THY1, Thy-1 cell surface antigen, Macaca fascicularis

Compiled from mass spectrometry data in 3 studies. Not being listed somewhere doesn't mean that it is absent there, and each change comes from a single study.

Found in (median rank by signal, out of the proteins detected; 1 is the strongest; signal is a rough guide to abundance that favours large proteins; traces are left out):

cerebral cortex — no. 160 of 5300 (1 study)
cerebrospinal fluid — no. 91 of 640 (1 study)
spinal cord — no. 360 of 5200 (1 study)

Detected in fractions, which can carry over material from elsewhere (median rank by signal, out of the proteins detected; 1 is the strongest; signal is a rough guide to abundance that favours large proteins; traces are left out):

cerebral cortex, synaptosomes — no. 82 of 7900 (1 study)